== Gallus gallus NCK1 (Cytoplasmic protein) [F1P4Q4] ==

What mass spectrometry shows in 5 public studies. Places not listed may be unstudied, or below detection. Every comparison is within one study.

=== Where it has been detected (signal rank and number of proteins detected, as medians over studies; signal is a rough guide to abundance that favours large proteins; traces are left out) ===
- bursa of Fabricius (Gallus gallus with Reticuloendotheliosis virus): no. 1100 of 5600 (1 study)
- brain: no. 1600 of 6300 (1 study)
- chondrogenic micromass culture: no. 2100 of 5900 (1 study)
- midbrain: no. 2300 of 5800 (1 study)
- liver: no. 3500 of 5300 (1 study)